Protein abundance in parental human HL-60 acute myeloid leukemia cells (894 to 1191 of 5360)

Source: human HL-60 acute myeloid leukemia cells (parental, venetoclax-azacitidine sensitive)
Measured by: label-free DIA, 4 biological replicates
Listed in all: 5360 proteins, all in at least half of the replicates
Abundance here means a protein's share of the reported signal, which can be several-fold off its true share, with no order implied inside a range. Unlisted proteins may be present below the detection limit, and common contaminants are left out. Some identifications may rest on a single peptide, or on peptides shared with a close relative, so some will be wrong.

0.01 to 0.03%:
Angio-associated migratory cell protein (AAMP)
Alanine--tRNA ligase, mitochondrial (AARS2)
Very long-chain specific acyl-CoA dehydrogenase, mitochondrial (ACADVL)
Arf-GAP with coiled-coil, ANK repeat and PH domain-containing protein 2 (ACAP2)
Actin-like protein 8 (ACTL8)
Protein ELYS (AHCTF1)
Aminoacyl tRNA synthase complex-interacting multifunctional protein 2 (AIMP2)
Aflatoxin B1 aldehyde reductase member 2 (AKR7A2)
Arachidonate 5-lipoxygenase-activating protein (ALOX5AP)
Anaphase-promoting complex subunit 1 (ANAPC1)
Anaphase-promoting complex subunit 7 (ANAPC7)
AP-1 complex subunit mu-1 (AP1M1)
AP-2 complex subunit mu (AP2M1)
Rho GTPase-activating protein 15 (ARHGAP15)
PRA1 family protein 3 (ARL6IP5)
Armadillo repeat-containing protein 6 (ARMC6)
Asparagine synthetase [glutamine-hydrolyzing] (ASNS)
Argininosuccinate synthase (ASS1)
Bifunctional purine biosynthesis protein ATIC (ATIC)
Endoplasmic reticulum transmembrane helix translocase (ATP13A1)
Sodium/potassium-transporting ATPase subunit beta-3 (ATP1B3)
ATP synthase F(1) complex subunit epsilon, mitochondrial (ATP5F1E/ATP5F1EP2)
V-type proton ATPase subunit B, brain isoform (ATP6V1B2)
BH3-interacting domain death agonist (BID)
Ribosome biogenesis protein BMS1 homolog (BMS1)
Basigin (BSG)
Uncharacterized protein C11orf98 (C11orf98)
C2 domain-containing protein 5 (C2CD5)
Splicing factor C9orf78 (C9orf78)
Calcium-binding protein 39 (CAB39)
Macrophage-capping protein (CAPG)
Calcium-regulated heat-stable protein 1 (CARHSP1)
Coiled-coil domain-containing protein 22 (CCDC22)
Coiled-coil domain-containing protein 6 (CCDC6)
T-complex protein 1 subunit eta (CCT7)
CD2 antigen cytoplasmic tail-binding protein 2 (CD2BP2)
Translation initiation factor eIF2 assembly protein (CDC123)
Pre-mRNA-processing factor 17 (CDC40)
Cell division control protein 42 homolog (CDC42)
Cyclin-dependent kinase 2 (CDK2)
Cyclin-dependent kinase 9 (CDK9)
CGG triplet repeat-binding protein 1 (CGGBP1)
Protein cholesin (CHLSN)
Charged multivesicular body protein 2a (CHMP2A)
Probable cytosolic iron-sulfur protein assembly protein CIAO1 (CIAO1)
Cap-specific mRNA (nucleoside-2'-O-)-methyltransferase 1 (CMTR1)
2',3'-cyclic-nucleotide 3'-phosphodiesterase (CNP)
Protein canopy homolog 3 (CNPY3)
Cytochrome c oxidase assembly factor 7 (COA7)
COP9 signalosome complex subunit 5 (COPS5)
Casein kinase II subunit alpha' (CSNK2A2)
C-terminal-binding protein 1 (CTBP1)
Dipeptidyl peptidase 1 (CTSC)
Copper homeostasis protein cutC homolog (CUTC)
Cytochrome c1, heme protein, mitochondrial (CYC1)
CXXC motif containing zinc binding protein (CZIB)
Small ribosomal subunit protein mS29 (DAP3)
DDB1- and CUL4-associated factor 13 (DCAF13)
m7GpppX diphosphatase (DCPS)
DCN1-like protein 5 (DCUN1D5)
Differentially expressed in FDCP 6 homolog (DEF6)
DnaJ homolog subfamily A member 1 (DNAJA1)
Deoxyribonuclease-2-alpha (DNASE2)
Aspartyl aminopeptidase (DNPEP)
Dipeptidyl peptidase 2 (DPP7)
Protein dpy-30 homolog (DPY30)
Protein Dr1 (DR1)
Developmentally-regulated GTP-binding protein 2 (DRG2)
Destrin (DSTN)
Dual specificity protein phosphatase 23 (DUSP23)
Cytoplasmic dynein 1 intermediate chain 2 (DYNC1I2)
3-beta-hydroxysteroid-Delta(8),Delta(7)-isomerase (EBP)
Enhancer of mRNA-decapping protein 3 (EDC3)
Enhancer of mRNA-decapping protein 4 (EDC4)
Eukaryotic translation initiation factor 1A, X-chromosomal (EIF1AX)
Eukaryotic translation initiation factor 2 subunit 3 (EIF2S3)
Eukaryotic translation initiation factor 3 subunit A (EIF3A)
Emerin (EMD)
ESF1 homolog (ESF1)
Transcription factor ETV6 (ETV6)
Exosome complex component RRP42 (EXOSC7)
FAS-associated factor 2 (FAF2)
Protein FAM98A (FAM98A)
FH1/FH2 domain-containing protein 1 (FHOD1)
Peptidyl-prolyl cis-trans isomerase FKBP2 (FKBP2)
Glyceraldehyde-3-phosphate dehydrogenase, testis-specific (GAPDHS)
GTPase-activating protein and VPS9 domain-containing protein 1 (GAPVD1)
Glycine--tRNA ligase (GARS1)
Transcriptional repressor p66-beta (GATAD2B)
1,4-alpha-glucan-branching enzyme (GBE1)
Golgi-specific brefeldin A-resistance guanine nucleotide exchange factor 1 (GBF1)
GDP-L-fucose synthase (GFUS)
Guanine nucleotide-binding protein G(s) subunit alpha isoforms short (GNAS)
Guanine nucleotide-binding protein G(I)/G(S)/G(T) subunit beta-2 (GNB2)
Aspartate aminotransferase, mitochondrial (GOT2)
Glycerol-3-phosphate dehydrogenase 1-like protein (GPD1L)
G-patch domain and KOW motifs-containing protein (GPKOW)
Glyoxylate reductase/hydroxypyruvate reductase (GRHPR)
Eukaryotic peptide chain release factor GTP-binding subunit ERF3A (GSPT1)
General transcription factor 3C polypeptide 4 (GTF3C4)
General transcription factor 3C polypeptide 5 (GTF3C5)
Putative histone H2B type 2-C (H2BC20P/H2BC19P)
Vigilin (HDLBP)
Beta-hexosaminidase subunit alpha (HEXA)
Protein HGH1 homolog (HGH1)
Very-long-chain 3-oxoacyl-CoA reductase (HSD17B12)
Heat shock protein HSP 90-alpha A2 (HSP90AA2P)
Heat shock 70 kDa protein 14 (HSPA14)
Intercellular adhesion molecule 3 (ICAM3)
Isocitrate dehydrogenase [NAD] subunit alpha, mitochondrial (IDH3A)
U3 small nucleolar ribonucleoprotein protein IMP3 (IMP3)
U3 small nucleolar ribonucleoprotein protein IMP4 (IMP4)
Phosphatidylinositol 3,4,5-trisphosphate 5-phosphatase 1 (INPP5D)
Interferon regulatory factor 2-binding protein 1 (IRF2BP1)
Integrin alpha-5 (ITGA5)
Jupiter microtubule associated homolog 1 (JPT1)
Jupiter microtubule associated homolog 2 (JPT2)
Kelch-like ECH-associated protein 1 (KEAP1)
Kinesin-like protein KIF11 (KIF11)
Kinesin-like protein KIF20A (KIF20A)
Importin subunit alpha-4 (KPNA3)
Importin subunit alpha-7 (KPNA6)
Protein KRI1 homolog (KRI1)
KRR1 small subunit processome component homolog (KRR1)
La-related protein 1 (LARP1)
LIM domain-containing protein 2 (LIMD2)
Lysophosphatidylcholine acyltransferase 2 (LPCAT2)
Alpha-2-macroglobulin receptor-associated protein (LRPAP1)
Large subunit GTPase 1 homolog (LSG1)
U6 snRNA-associated Sm-like protein LSm2 (LSM2)
U6 snRNA-associated Sm-like protein LSm7 (LSM7)
Mitotic spindle assembly checkpoint protein MAD2A (MAD2L1)
Microtubule-associated protein 1S (MAP1S)
Dual specificity mitogen-activated protein kinase kinase 2 (MAP2K2)
Methyl-CpG-binding domain protein 3 (MBD3)
NAD-dependent malic enzyme, mitochondrial (ME2)
tRNA (guanine-N(7)-)-methyltransferase (METTL1)
Major facilitator superfamily domain-containing protein 10 (MFSD10)
Alpha-1,6-mannosyl-glycoprotein 2-beta-N-acetylglucosaminyltransferase (MGAT2)
Large ribosomal subunit protein uL1m (MRPL1)
Large ribosomal subunit protein uL14m (MRPL14)
Large ribosomal subunit protein uL16m (MRPL16)
Large ribosomal subunit protein bL19m (MRPL19)
Large ribosomal subunit protein mL38 (MRPL38)
Large ribosomal subunit protein mL39 (MRPL39)
Large ribosomal subunit protein bL9m (MRPL9)
Small ribosomal subunit protein mS23 (MRPS23)
Small ribosomal subunit protein mS34 (MRPS34)
Small ribosomal subunit protein uS7m (MRPS7)
Protein LYRIC (MTDH)
Unconventional myosin-If (MYO1F)
Unconventional myosin-Ig (MYO1G)
N-alpha-acetyltransferase 50 (NAA50)
RNA cytidine acetyltransferase (NAT10)
NADH dehydrogenase [ubiquinone] iron-sulfur protein 2, mitochondrial (NDUFS2)
NADH dehydrogenase [ubiquinone] iron-sulfur protein 3, mitochondrial (NDUFS3)
NADH dehydrogenase [ubiquinone] iron-sulfur protein 7, mitochondrial (NDUFS7)
NFU1 iron-sulfur cluster scaffold homolog, mitochondrial (NFU1)
Magnesium transporter NIPA4 (NIPAL4)
NF-kappa-B-repressing factor (NKRF)
Notchless protein homolog 1 (NLE1)
60S ribosomal export protein NMD3 (NMD3)
Nucleolar complex protein 4 homolog (NOC4L)
H/ACA ribonucleoprotein complex subunit 3 (NOP10)
Ribosome biogenesis protein NOP53 (NOP53)
Nitric oxide synthase-interacting protein (NOSIP)
Sterol-4-alpha-carboxylate 3-dehydrogenase, decarboxylating (NSDHL)
Cancer-related nucleoside-triphosphatase (NTPCR)
Cytosolic Fe-S cluster assembly factor NUBP2 (NUBP2)
NudC domain-containing protein 3 (NUDCD3)
Nucleoporin Nup37 (NUP37)
Nucleoporin Nup43 (NUP43)
Nuclear pore complex protein Nup88 (NUP88)
NTF2-related export protein 2 (NXT2)
Opioid growth factor receptor (OGFR)
Oxysterol-binding protein 1 (OSBP)
Ubiquitin thioesterase OTUB1 (OTUB1)
Ubiquitin thioesterase otulin (OTULIN)
Serine/threonine-protein kinase OSR1 (OXSR1)
p21-activated protein kinase-interacting protein 1 (PAK1IP1)
Protein PALS2 (PALS2)
Programmed cell death protein 10 (PDCD10)
Programmed cell death protein 2-like (PDCD2L)
Proline-, glutamic acid- and leucine-rich protein 1 (PELP1)
Membrane-associated progesterone receptor component 2 (PGRMC2)
Phosphoinositide 3-kinase regulatory subunit 4 (PIK3R4)
Phosphoinositide 3-kinase regulatory subunit 5 (PIK3R5)
Xaa-Arg dipeptidase (PM20D2)
Mitochondrial-processing peptidase subunit alpha (PMPCA)
Phosphomevalonate kinase (PMVK)
RNA-binding protein PNO1 (PNO1)
Polymerase delta-interacting protein 2 (POLDIP2)
DNA polymerase epsilon subunit 4 (POLE4)
DNA-directed RNA polymerases I and III subunit RPAC2 (POLR1D)
DNA-directed RNA polymerase III subunit RPC4 (POLR3D)
NADPH--cytochrome P450 reductase (POR)
Peptidyl-prolyl cis-trans isomerase-like 4 (PPIL4)
Serine/threonine-protein phosphatase PP1-beta catalytic subunit (PPP1CB)
Serine/threonine-protein phosphatase 4 catalytic subunit (PPP4C)
cAMP-dependent protein kinase type II-alpha regulatory subunit (PRKAR2A)
DNA-dependent protein kinase catalytic subunit (PRKDC)
U4/U6 small nuclear ribonucleoprotein Prp3 (PRPF3)
26S proteasome non-ATPase regulatory subunit 2 (PSMD2)
26S proteasome non-ATPase regulatory subunit 4 (PSMD4)
Phosphoserine phosphatase (PSPH)
Small ribosomal subunit protein mS39 (PTCD3)
Tyrosine-protein phosphatase non-receptor type 1 (PTPN1)
Tyrosine-protein phosphatase non-receptor type 6 (PTPN6)
Tyrosine-protein phosphatase non-receptor type 7 (PTPN7)
Protein tyrosine phosphatase receptor type C-associated protein (PTPRCAP)
Dihydropteridine reductase (QDPR)
KH domain-containing RNA-binding protein QKI (QKI)
Ras-related protein Rab-21 (RAB21)
Ras-related protein Rab-5C (RAB5C)
Double-strand-break repair protein rad21 homolog (RAD21)
Ribonucleoprotein PTB-binding 1 (RAVER1)
Histone-binding protein RBBP7 (RBBP7)
RNA-binding protein 15 (RBM15)
Splicing factor 45 (RBM17)
Replication factor C subunit 1 (RFC1)
Ribonuclease T2 (RNASET2)
E3 ubiquitin-protein ligase BRE1A (RNF20)
Large ribosomal subunit protein eL43 (RPL37A)
Ribosomal protein S6 kinase alpha-3 (RPS6KA3)
RRP15-like protein (RRP15)
Ribosomal RNA-processing protein 7 homolog A (RRP7A)
Protein S100-A11 (S100A11)
SAM and SH3 domain-containing protein 3 (SASH3)
Ribosome maturation protein SBDS (SBDS)
Secretory carrier-associated membrane protein 2 (SCAMP2)
Protein transport protein Sec24D (SEC24D)
Protein transport protein Sec61 subunit gamma (SEC61G)
Nucleoporin SEH1 (SEH1L)
Splicing factor 3B subunit 4 (SF3B4)
Neutral amino acid transporter B(0) (SLC1A5)
Equilibrative nucleobase transporter 1 (SLC43A3)
Kanadaptin (SLC4A1AP)
STE20-like serine/threonine-protein kinase (SLK)
Synaptosomal-associated protein 29 (SNAP29)
U1 small nuclear ribonucleoprotein C (SNRPC)
Signal peptidase complex subunit 2 (SPCS2)
Signal peptidase complex subunit 3 (SPCS3)
Serine palmitoyltransferase 1 (SPTLC1)
SRSF protein kinase 1 (SRPK1)
Translocon-associated protein subunit alpha (SSR1)
Translocon-associated protein subunit gamma (SSR3)
Serine/threonine-protein kinase 10 (STK10)
Spermatid perinuclear RNA-binding protein (STRBP)
ATP-dependent RNA helicase SUPV3L1, mitochondrial (SUPV3L1)
Symplekin (SYMPK)
Synaptophysin-like protein 1 (SYPL1)
TATA-binding protein-associated factor 2N (TAF15)
Transgelin-2 (TAGLN2)
Serine/threonine-protein kinase TAO3 (TAOK3)
Tubulin-specific chaperone A (TBCA)
F-box-like/WD repeat-containing protein TBL1XR1 (TBL1XR1)
Very-long-chain enoyl-CoA reductase (TECR)
Telomeric repeat-binding factor 2-interacting protein 1 (TERF2IP)
Transcription factor A, mitochondrial (TFAM)
Transcription factor Dp-1 (TFDP1)
Tuftelin-interacting protein 11 (TFIP11)
THO complex subunit 1 (THOC1)
Transmembrane 9 superfamily member 2 (TM9SF2)
Transmembrane 9 superfamily member 3 (TM9SF3)
Translation machinery-associated protein 16 (TMA16)
Calcium load-activated calcium channel (TMCO1)
Dolichyl-diphosphooligosaccharide--protein glycosyltransferase subunit TMEM258 (TMEM258)
Transmembrane protein 43 (TMEM43)
Translationally-controlled tumor protein (TPT1)
Targeting protein for Xklp2 (TPX2)
Transformation/transcription domain-associated protein (TRRAP)
Translin-associated protein X (TSNAX)
Tetratricopeptide repeat protein 4 (TTC4)
Alpha-taxilin (TXLNA)
Ubiquitin-like modifier-activating enzyme 5 (UBA5)
Ubiquitin-conjugating enzyme E2 S (UBE2S)
Ubiquitin-conjugating enzyme E2 T (UBE2T)
Ubiquitin-like protein 4A (UBL4A)
Ubiquitin-like domain-containing CTD phosphatase 1 (UBLCP1)
Putative E3 ubiquitin-protein ligase UBR7 (UBR7)
Nucleolar pre-ribosomal-associated protein 1 (URB1)
Ubiquitin carboxyl-terminal hydrolase 24 (USP24)
Vinculin (VCL)
Vacuolar protein sorting-associated protein 26A (VPS26A)
Vacuolar protein sorting-associated protein 4A (VPS4A)
WD repeat-containing protein 46 (WDR46)
Exportin-7 (XPO7)
DNA repair protein XRCC1 (XRCC1)
3'-5' RNA helicase YTHDC2 (YTHDC2)
14-3-3 protein beta/alpha (YWHAB)
Zinc finger CCCH domain-containing protein 15 (ZC3H15)
DBIRD complex subunit ZNF326 (ZNF326)
E3 ubiquitin-protein ligase ZNF598 (ZNF598)
Zinc finger protein ZPR1 (ZPR1)

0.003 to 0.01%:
Condensin complex subunit 3 (NCAPG)
Protein pelota homolog (PELO)
DNA polymerase alpha subunit B (POLA2)
Ubiquitin-conjugating enzyme E2 variant 2 (UBE2V2)